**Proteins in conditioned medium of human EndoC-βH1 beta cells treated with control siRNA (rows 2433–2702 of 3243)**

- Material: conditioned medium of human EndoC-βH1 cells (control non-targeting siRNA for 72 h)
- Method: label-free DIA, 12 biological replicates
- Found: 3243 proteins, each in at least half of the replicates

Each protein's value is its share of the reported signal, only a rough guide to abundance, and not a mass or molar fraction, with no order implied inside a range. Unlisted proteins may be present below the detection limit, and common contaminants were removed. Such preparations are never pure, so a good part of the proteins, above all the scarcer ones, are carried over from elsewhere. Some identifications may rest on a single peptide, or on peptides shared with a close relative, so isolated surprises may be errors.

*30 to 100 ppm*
- AAMDC, Mth938 domain-containing protein — usual location: cytoplasm
- ACBD7, Acyl-CoA-binding domain-containing protein 7
- ACSL4, Long-chain-fatty-acid--CoA ligase 4 — usual location: mitochondrion and peroxisome
- ACY1, Aminoacylase-1 — usual location: cytoplasm
- AKR1C4, Aldo-keto reductase family 1 member C4 — usual location: cytoplasm and cytosol
- ARFGAP1, ADP-ribosylation factor GTPase-activating protein 1 — usual location: cytoplasm and Golgi
- ARFGEF2, Brefeldin A-inhibited guanine nucleotide-exchange protein 2 — usual location: cytoplasm and membrane
- ARIH2, E3 ubiquitin-protein ligase ARIH2 — usual location: nucleus and cytoplasm
- ATG9A, Autophagy-related protein 9A — usual location: preautophagosomal structure membrane and cytoplasmic vesicle
- BIN1, Myc box-dependent-interacting protein 1 — usual location: nucleus and cytoplasm
- BOD1L1, Biorientation of chromosomes in cell division protein 1-like 1 — usual location: chromosome
- CCDC12, Coiled-coil domain-containing protein 12
- CCNT1, Cyclin-T1 — usual location: nucleus
- CDC42BPG, Serine/threonine-protein kinase MRCK gamma — usual location: cytoplasm
- CDCP1, CUB domain-containing protein 1 — usual location: cell membrane and secreted
- CDH22, Cadherin-22 — usual location: cell membrane
- CGN, Cingulin — usual location: cell junction and tight junction
- CHAC2, Glutathione-specific gamma-glutamylcyclotransferase 2 — usual location: cytoplasm and cytosol
- CHST9, Carbohydrate sulfotransferase 9 — usual location: Golgi and secreted
- CIAO2A, Cytosolic iron-sulfur assembly component 2A — usual location: cytoplasm
- CLASP1, CLIP-associating protein 1 — usual location: cytoplasm and cytoskeleton
- CNPY4, Protein canopy homolog 4 — usual location: secreted
- CPS1, Carbamoyl-phosphate synthase [ammonia], mitochondrial — usual location: mitochondrion and nucleus
- CSNK2A2, Casein kinase II subunit alpha' — usual location: nucleus and cytoplasm
- CTNND1, Catenin delta-1 — usual location: cell junction and adherens junction
- CYFIP2, Cytoplasmic FMR1-interacting protein 2 — usual location: cytoplasm and nucleus
- DDB2, DNA damage-binding protein 2 — usual location: nucleus and chromosome
- DNAJC17, DnaJ homolog subfamily C member 17 — usual location: cytoplasm and nucleus
- ECHDC3, Enoyl-CoA hydratase domain-containing protein 3, mitochondrial — usual location: mitochondrion
- EFNA1, Ephrin-A1 — usual location: cell membrane and secreted
- EPHX1, Epoxide hydrolase 1 — usual location: microsome membrane and endoplasmic reticulum
- FCGRT, IgG receptor FcRn large subunit p51 — usual location: cell membrane and endosome membrane
- FGD4, FYVE, RhoGEF and PH domain-containing protein 4 — usual location: cytoplasm and cytoskeleton
- FNTA, Protein farnesyltransferase/geranylgeranyltransferase type-1 subunit alpha
- GALNT16, Polypeptide N-acetylgalactosaminyltransferase 16 — usual location: Golgi
- GAMT, Guanidinoacetate N-methyltransferase
- GAR1, H/ACA ribonucleoprotein complex subunit 1 — usual location: nucleus and nucleolus
- GCSH, Glycine cleavage system H protein, mitochondrial — usual location: mitochondrion
- GGA3, ADP-ribosylation factor-binding protein GGA3 — usual location: Golgi and endosome membrane
- GLB1, Beta-galactosidase — usual location: lysosome and cytoplasm
- GOLGA5, Golgin subfamily A member 5 — usual location: Golgi
- GTF2E1, General transcription factor IIE subunit 1 — usual location: nucleus
- HBS1L, HBS1-like protein — usual location: cytoplasm
- HIKESHI, Protein Hikeshi — usual location: cytoplasm and cytosol
- HMGCL, Hydroxymethylglutaryl-CoA lyase, mitochondrial — usual location: mitochondrion and peroxisome
- IK, Protein Red — usual location: nucleus and nucleoplasm
- KIF1A, Kinesin-like protein KIF1A — usual location: cytoplasm and cytoskeleton
- KIF2A, Kinesin-like protein KIF2A — usual location: cytoplasm and cytoskeleton
- LARP7, La-related protein 7 — usual location: nucleus and nucleoplasm
- LGALSL, Galectin-related protein
- LIPG, Endothelial lipase — usual location: secreted
- MAB21L4, Protein mab-21-like 4
- MAP2K1, Dual specificity mitogen-activated protein kinase kinase 1 — usual location: cytoplasm and cytoskeleton
- MAP3K7, Mitogen-activated protein kinase kinase kinase 7 — usual location: cytoplasm and cell membrane
- MCEE, Methylmalonyl-CoA epimerase, mitochondrial — usual location: mitochondrion
- MPRIP, Myosin phosphatase Rho-interacting protein — usual location: cytoplasm and cytoskeleton
- NCKAP1, Nck-associated protein 1 — usual location: cell membrane and cell projection
- NELFA, Negative elongation factor A — usual location: nucleus
- NOP2, 28S rRNA (cytosine(4447)-C(5))-methyltransferase — usual location: nucleus and nucleolus
- NPPC, C-type natriuretic peptide — usual location: secreted
- NPTN, Neuroplastin — usual location: cell membrane and postsynaptic density
- OGA, Protein O-GlcNAcase — usual location: nucleus and cytoplasm
- PAAF1, Proteasomal ATPase-associated factor 1
- PACS1, Phosphofurin acidic cluster sorting protein 1 — usual location: Golgi
- PATZ1, POZ-, AT hook-, and zinc finger-containing protein 1 — usual location: nucleus
- PBLD, Phenazine biosynthesis-like domain-containing protein
- PDS5B, Sister chromatid cohesion protein PDS5 homolog B — usual location: nucleus
- PLEKHA6, Pleckstrin homology domain-containing family A member 6
- PLOD2, Procollagen-lysine,2-oxoglutarate 5-dioxygenase 2 — usual location: rough endoplasmic reticulum membrane
- POLDIP2, Polymerase delta-interacting protein 2 — usual location: mitochondrion and nucleus
- PPIG, Peptidyl-prolyl cis-trans isomerase G — usual location: nucleus
- PQBP1, Polyglutamine-binding protein 1 — usual location: nucleus and cytoplasmic granule
- PRSS22, Brain-specific serine protease 4 — usual location: secreted
- PSMC5, 26S proteasome regulatory subunit 8 — usual location: cytoplasm and nucleus
- PSMG1, Proteasome assembly chaperone 1 — usual location: cytoplasm and endoplasmic reticulum
- PTPN23, Tyrosine-protein phosphatase non-receptor type 23 — usual location: nucleus and cytoplasm
- PTPRK, Receptor-type tyrosine-protein phosphatase kappa — usual location: cell junction and adherens junction
- RABEP1, Rab GTPase-binding effector protein 1 — usual location: cytoplasm and early endosome
- RAD1, Cell cycle checkpoint protein RAD1 — usual location: nucleus
- RBKS, Ribokinase — usual location: cytoplasm and nucleus
- RBM39, RNA-binding protein 39 — usual location: nucleus
- RCOR1, REST corepressor 1 — usual location: nucleus
- RNF25, E3 ubiquitin-protein ligase RNF25 — usual location: cytoplasm
- RPL10, Large ribosomal subunit protein uL16 — usual location: cytoplasm
- RPN1, Dolichyl-diphosphooligosaccharide--protein glycosyltransferase subunit 1 — usual location: endoplasmic reticulum and melanosome
- RRP9, U3 small nucleolar RNA-interacting protein 2 — usual location: nucleus and nucleolus
- RTN4R, Reticulon-4 receptor — usual location: cell membrane and membrane raft
- SCAPER, S phase cyclin A-associated protein in the endoplasmic reticulum — usual location: endoplasmic reticulum and nucleus
- SCRN2, Secernin-2
- SEMA4B, Semaphorin-4B — usual location: membrane
- SETMAR, Histone-lysine N-methyltransferase SETMAR — usual location: nucleus and chromosome
- SEZ6, Seizure protein 6 homolog — usual location: cell membrane
- SH3KBP1, SH3 domain-containing kinase-binding protein 1 — usual location: cytoplasm and cytoskeleton
- SIRT2, NAD-dependent protein deacetylase sirtuin-2 — usual location: nucleus and cytoplasm
- SMARCB1, SWI/SNF-related matrix-associated actin-dependent regulator of chromatin subfamily B member 1 — usual location: nucleus
- SNX9, Sorting nexin-9 — usual location: cytoplasmic vesicle membrane and cell membrane
- SRP54, Signal recognition particle subunit SRP54 — usual location: nucleus and cytoplasm
- STX6, Syntaxin-6 — usual location: Golgi and recycling endosome membrane
- SYN1, Synapsin-1 — usual location: synapse and Golgi
- TBC1D4, TBC1 domain family member 4 — usual location: cytoplasm
- THOC5, THO complex subunit 5 — usual location: nucleus and cytoplasm
- TOX4, TOX high mobility group box family member 4 — usual location: nucleus and chromosome
- TRAPPC2/TRAPPC2B, Trafficking protein particle complex subunit 2 — usual location: cytoplasm and perinuclear region
- TRIM2, Tripartite motif-containing protein 2 — usual location: cytoplasm
- TRIM25, E3 ubiquitin/ISG15 ligase TRIM25 — usual location: cytoplasm and stress granule
- TRMT6, tRNA (adenine(58)-N(1))-methyltransferase non-catalytic subunit TRM6 — usual location: nucleus
- TTC38, Tetratricopeptide repeat protein 38
- TUBG1/TUBG2, Tubulin gamma-1 chain — usual location: cytoplasm and cytoskeleton
- UQCRFS1, Cytochrome b-c1 complex subunit Rieske, mitochondrial — usual location: mitochondrion
- USP10, Ubiquitin carboxyl-terminal hydrolase 10 — usual location: cytoplasm and nucleus
- USP15, Ubiquitin carboxyl-terminal hydrolase 15 — usual location: cytoplasm and nucleus
- VAMP2, Vesicle-associated membrane protein 2 — usual location: cytoplasmic vesicle and secretory vesicle
- VCAN, Versican core protein — usual location: secreted and extracellular space
- VPS37A, Vacuolar protein sorting-associated protein 37A — usual location: late endosome membrane and nucleus
- WAPL, Wings apart-like protein homolog — usual location: nucleus and chromosome
- WDR37, WD repeat-containing protein 37 — usual location: cytoplasm and nucleus
- WNK1, Serine/threonine-protein kinase WNK1 — usual location: cytoplasm and nucleus
- XRCC4, DNA repair protein XRCC4 — usual location: nucleus and chromosome
- ZC3H4, Zinc finger CCCH domain-containing protein 4 — usual location: chromosome
- ZFYVE19, Abscission/NoCut checkpoint regulator — usual location: cytoplasm and cytoskeleton
- ZNF280C, Zinc finger protein 280C — usual location: nucleus
- ZNF326, DBIRD complex subunit ZNF326 — usual location: nucleus
- ZNF638, Zinc finger protein 638 — usual location: nucleus

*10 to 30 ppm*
- A1CF, APOBEC1 complementation factor — usual location: nucleus and endoplasmic reticulum
- ACE, Angiotensin-converting enzyme — usual location: cell membrane and cytoplasm
- ADD3, Gamma-adducin — usual location: cytoplasm and cytoskeleton
- AGAP3, Arf-GAP with GTPase, ANK repeat and PH domain-containing protein 3 — usual location: cytoplasm
- AKAP9, A-kinase anchor protein 9 — usual location: Golgi and cytoplasm
- ANKRD17, Ankyrin repeat domain-containing protein 17 — usual location: cytoplasm and nucleus
- APLP2, Amyloid beta precursor like protein 2 — usual location: cell membrane and nucleus
- ARID1B, AT-rich interactive domain-containing protein 1B — usual location: nucleus
- ASAP2, Arf-GAP with SH3 domain, ANK repeat and PH domain-containing protein 2 — usual location: cytoplasm and Golgi
- ASPSCR1, Tether containing UBX domain for GLUT4 — usual location: endomembrane system and endoplasmic reticulum
- ATG16L1, Autophagy-related protein 16-1 — usual location: cytoplasm and preautophagosomal structure membrane
- ATP1B3, Sodium/potassium-transporting ATPase subunit beta-3 — usual location: apical cell membrane and basolateral cell membrane
- B3GALNT1, UDP-GalNAc:beta-1,3-N-acetylgalactosaminyltransferase 1 — usual location: Golgi
- B4GALT3, Beta-1,4-galactosyltransferase 3 — usual location: Golgi
- BAD, Bcl2-associated agonist of cell death — usual location: mitochondrion and cytoplasm
- BAG1, BAG family molecular chaperone regulator 1 — usual location: nucleus and cytoplasm
- BPNT2, Golgi-resident adenosine 3',5'-bisphosphate 3'-phosphatase — usual location: Golgi
- BRD3, Bromodomain-containing protein 3 — usual location: nucleus and chromosome
- C1orf50, Uncharacterized protein C1orf50
- CAMSAP1, Calmodulin-regulated spectrin-associated protein 1 — usual location: cytoplasm and cytoskeleton
- CARM1, Histone-arginine methyltransferase CARM1 — usual location: nucleus and cytoplasm
- CAVIN1, Caveolae-associated protein 1 — usual location: membrane and caveola
- CCDC134, Coiled-coil domain-containing protein 134 — usual location: endoplasmic reticulum and secreted
- CDHR2, Cadherin-related family member 2 — usual location: apical cell membrane and cell projection
- CDK6, Cyclin-dependent kinase 6 — usual location: cytoplasm and nucleus
- CENPC, Centromere protein C — usual location: nucleus and chromosome
- CHM, Rab proteins geranylgeranyltransferase component A 1 — usual location: cytoplasm and cytosol
- CKAP4, Cytoskeleton-associated protein 4 — usual location: endoplasmic reticulum and cell membrane
- COL1A1, Collagen alpha-1(I) chain — usual location: secreted and extracellular space
- COL6A2, Collagen alpha-2(VI) chain — usual location: secreted and extracellular space
- CPSF1, Cleavage and polyadenylation specificity factor subunit 1 — usual location: nucleus and nucleoplasm
- CRCP, DNA-directed RNA polymerase III subunit RPC9 — usual location: nucleus and cell membrane
- CUL4B, Cullin-4B — usual location: cytoplasm and nucleus
- CUX1, Homeobox protein cut-like 1 — usual location: nucleus
- DDX19A, ATP-dependent RNA helicase DDX19A — usual location: cytoplasm and nucleus
- DDX21, Nucleolar RNA helicase 2 — usual location: nucleus and nucleolus
- DNAJA3, DnaJ homolog subfamily A member 3, mitochondrial — usual location: mitochondrion and cytoplasm
- DNAJC5, DnaJ homolog subfamily C member 5 — usual location: cytoplasm and cytosol
- DNALI1, Axonemal dynein light intermediate polypeptide 1 — usual location: cell projection and cilium
- ECHS1, Enoyl-CoA hydratase, mitochondrial — usual location: mitochondrion
- ECPAS, Proteasome adapter and scaffold protein ECM29 — usual location: endoplasmic reticulum and endosome
- EGFL7, Epidermal growth factor-like protein 7 — usual location: secreted and extracellular space
- EIF4A1, Eukaryotic initiation factor 4A-I — usual location: cytoplasm and perinuclear region
- EIF4E2, Eukaryotic translation initiation factor 4E type 2 — usual location: cytoplasm and p-body
- ENPP1, Ectonucleotide pyrophosphatase/phosphodiesterase family member 1 — usual location: cell membrane and basolateral cell membrane
- ERICH5, Glutamate-rich protein 5
- EXTL2, Exostosin-like 2 — usual location: endoplasmic reticulum and secreted
- FKBP7, Peptidyl-prolyl cis-trans isomerase FKBP7 — usual location: endoplasmic reticulum
- FN3KRP, Ketosamine-3-kinase
- GLRX, Glutaredoxin-1 — usual location: cytoplasm
- GNA13, Guanine nucleotide-binding protein subunit alpha-13 — usual location: cell membrane and melanosome
- GOLGA4, Golgin subfamily A member 4 — usual location: cytoplasm and Golgi
- GOSR2, Golgi SNAP receptor complex member 2 — usual location: Golgi and endoplasmic reticulum
- GPC1, Glypican-1 — usual location: cell membrane and endosome
- GPC6, Glypican-6 — usual location: cell membrane and secreted
- GSK3B, Glycogen synthase kinase-3 beta — usual location: cytoplasm and nucleus
- GSPT2, Eukaryotic peptide chain release factor GTP-binding subunit ERF3B — usual location: cytoplasm
- HABP4, Intracellular hyaluronan-binding protein 4 — usual location: nucleus and cytoplasm
- HSD17B10, 3-hydroxyacyl-CoA dehydrogenase type-2 — usual location: mitochondrion
- IDE, Insulin-degrading enzyme — usual location: cytoplasm and cytosol
- IDH3A, Isocitrate dehydrogenase [NAD] subunit alpha, mitochondrial — usual location: mitochondrion
- ING1, Inhibitor of growth protein 1 — usual location: nucleus
- KAT7, Histone acetyltransferase KAT7 — usual location: nucleus and chromosome
- KPNA4, Importin subunit alpha-3 — usual location: cytoplasm and nucleus
- LARP4, La-related protein 4 — usual location: cytoplasm and stress granule
- LDB1, LIM domain-binding protein 1 — usual location: nucleus
- LRPAP1, Alpha-2-macroglobulin receptor-associated protein — usual location: rough endoplasmic reticulum lumen and endoplasmic reticulum
- LRRFIP1, Leucine-rich repeat flightless-interacting protein 1 — usual location: nucleus and cytoplasm
- LYRM7, Complex III assembly factor LYRM7 — usual location: mitochondrion
- MACO1, Macoilin — usual location: nucleus and cell projection
- MAP2K2, Dual specificity mitogen-activated protein kinase kinase 2 — usual location: cytoplasm and membrane
- MAP7D1, MAP7 domain-containing protein 1 — usual location: cytoplasm and cytoskeleton
- MEAK7, MTOR-associated protein MEAK7 — usual location: membrane and cytoplasm
- MECP2, Methyl-CpG-binding protein 2 — usual location: nucleus
- MIA2, Melanoma inhibitory activity protein 2 — usual location: endoplasmic reticulum
- MMP17, Matrix metalloproteinase-17 — usual location: cell membrane and secreted
- MPHOSPH8, M-phase phosphoprotein 8 — usual location: nucleus and chromosome
- MRFAP1, MORF4 family-associated protein 1 — usual location: nucleus and cytoplasm
- MRTO4, mRNA turnover protein 4 homolog — usual location: nucleus and nucleolus
- MTMR9, Myotubularin-related protein 9 — usual location: cytoplasm and cell projection
- MYO1B, Unconventional myosin-Ib
- NAA10, N-alpha-acetyltransferase 10 — usual location: cytoplasm and nucleus
- NCKIPSD, NCK-interacting protein with SH3 domain — usual location: nucleus
- NDN, Necdin — usual location: perikaryon and nucleus
- NEBL, Nebulette — usual location: cytoplasm
- NECTIN3, Nectin-3 — usual location: cell membrane and postsynaptic cell membrane
- NFYA, Nuclear transcription factor Y subunit alpha — usual location: nucleus
- NRGN, Neurogranin
- NRP1, Neuropilin-1 — usual location: secreted and mitochondrion
- NUDCD1, NudC domain-containing protein 1 — usual location: cytoplasm and nucleus
- NUDT12, NAD-capped RNA hydrolase NUDT12 — usual location: cytoplasm and peroxisome
- NUDT16L1, Tudor-interacting repair regulator protein — usual location: nucleus
- NUP93, Nuclear pore complex protein Nup93 — usual location: nucleus and nuclear pore complex
- NUSAP1, Nucleolar and spindle-associated protein 1 — usual location: cytoplasm and nucleus
- PAGR1, PAXIP1-associated glutamate-rich protein 1 — usual location: nucleus
- PAIP2, Polyadenylate-binding protein-interacting protein 2 — usual location: cytoplasm
- PATJ, InaD-like protein — usual location: cell junction and tight junction
- PAX6, Paired box protein Pax-6 — usual location: nucleus
- PCDHA11, Protocadherin alpha-11 — usual location: cell membrane
- PET117, Protein PET117 homolog, mitochondrial — usual location: mitochondrion
- PFKFB2, 6-phosphofructo-2-kinase/fructose-2,6-bisphosphatase 2
- PLCG1, 1-phosphatidylinositol 4,5-bisphosphate phosphodiesterase gamma-1 — usual location: cell projection and lamellipodium
- PLEKHA7, Pleckstrin homology domain-containing family A member 7 — usual location: cell junction and adherens junction
- PNN, Pinin — usual location: nucleus and cell junction
- POLR2L, DNA-directed RNA polymerases I, II, and III subunit RPABC5 — usual location: nucleus and nucleolus
- PPP1R10, Serine/threonine-protein phosphatase 1 regulatory subunit 10 — usual location: nucleus and chromosome
- PPP1R9A, Neurabin-1 — usual location: cytoplasm and cytoskeleton
- PRPF6, Pre-mRNA-processing factor 6 — usual location: nucleus and nucleoplasm
- PRRC2A, Protein PRRC2A — usual location: cytoplasm and nucleus
- PRRT3, Proline-rich transmembrane protein 3 — usual location: membrane
- PRUNE2, Protein prune homolog 2 — usual location: cytoplasm
- RAB8A, Ras-related protein Rab-8A — usual location: cell membrane and Golgi
- RAB8B, Ras-related protein Rab-8B — usual location: cell membrane and cytoplasmic vesicle
- RBM27, RNA-binding protein 27 — usual location: cytoplasm and nucleus
- RIC8A, Chaperone Ric-8A — usual location: cytoplasm and cell cortex
- RIPK1, Receptor-interacting serine/threonine-protein kinase 1 — usual location: cytoplasm and cell membrane
- RPL34, Large ribosomal subunit protein eL34 — usual location: cytoplasm and cytosol
- RTBDN, Retbindin — usual location: secreted and extracellular space
- RUFY3, Protein RUFY3 — usual location: cytoplasm and endomembrane system
- SERPINA10, Protein Z-dependent protease inhibitor — usual location: secreted
- SGCD, Delta-sarcoglycan — usual location: cell membrane and sarcolemma
- SH3GLB1, Endophilin-B1 — usual location: cytoplasm and Golgi
- SHROOM2, Protein Shroom2 — usual location: apical cell membrane and cell junction
- SLC38A10, Solute carrier family 38 member 10 — usual location: membrane
- SLC39A6, Zinc transporter ZIP6 — usual location: cell membrane and cell projection
- SLITRK5/SLITRK6, SLIT and NTRK-like protein 5 — usual location: membrane
- SMARCD2, SWI/SNF-related matrix-associated actin-dependent regulator of chromatin subfamily D member 2 — usual location: nucleus
- SORBS1, Sorbin and SH3 domain-containing protein 1 — usual location: cell junction and adherens junction
- SPECC1L, Cytospin-A — usual location: cytoplasm and cytoskeleton
- SPINDOC, Spindlin interactor and repressor of chromatin-binding protein — usual location: nucleus and chromosome
- SSNA1, Microtubule nucleation factor SSNA1 — usual location: nucleus and cytoplasm
- STBD1, Starch-binding domain-containing protein 1 — usual location: preautophagosomal structure membrane and endoplasmic reticulum
- STUB1, E3 ubiquitin-protein ligase CHIP — usual location: cytoplasm and nucleus
- STX5, Syntaxin-5 — usual location: endoplasmic reticulum and Golgi
- TMOD1, Tropomodulin-1 — usual location: cytoplasm and cytoskeleton
- TTC1, Tetratricopeptide repeat protein 1
- TXLNG, Gamma-taxilin — usual location: nucleus and cytoplasm
- UBAC1, Ubiquitin-associated domain-containing protein 1 — usual location: cytoplasm
- UFL1, E3 UFM1-protein ligase 1 — usual location: endoplasmic reticulum and cytoplasm
- UPF1, Regulator of nonsense transcripts 1 — usual location: cytoplasm and p-body
- VARS1, Valine--tRNA ligase
- VPS13C, Intermembrane lipid transfer protein VPS13C — usual location: mitochondrion and lipid droplet
- WASF3, Actin-binding protein WASF3 — usual location: cytoplasm and cytoskeleton
- WASHC3, WASH complex subunit 3 — usual location: early endosome
- XPNPEP1, Xaa-Pro aminopeptidase 1 — usual location: cytoplasm and cytosol
- ZMAT2, Zinc finger matrin-type protein 2 — usual location: nucleus
- ZPR1, Zinc finger protein ZPR1 — usual location: nucleus and nucleolus